CENPU (Centromere protein U) in Gallus gallus

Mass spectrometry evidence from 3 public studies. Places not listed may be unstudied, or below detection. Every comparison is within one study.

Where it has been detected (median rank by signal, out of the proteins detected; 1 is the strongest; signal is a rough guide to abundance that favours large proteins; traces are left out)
DT40 cells	no. 3400 of 6100 (1 study)
bursa of Fabricius (Gallus gallus with Reticuloendotheliosis virus)	no. 3900 of 5600 (1 study)

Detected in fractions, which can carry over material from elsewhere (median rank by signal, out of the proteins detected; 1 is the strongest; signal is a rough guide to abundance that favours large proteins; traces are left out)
DT40 cells, chromatin	no. 1100 of 5700 (1 study)